# CAR 4:0;O2

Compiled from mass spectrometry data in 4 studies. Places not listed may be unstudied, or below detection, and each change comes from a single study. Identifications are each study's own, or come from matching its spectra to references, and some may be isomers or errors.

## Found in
* liver (Mus musculus): 2 studies
* feces (Homo sapiens): 1 study
* blood serum (Homo sapiens): 1 study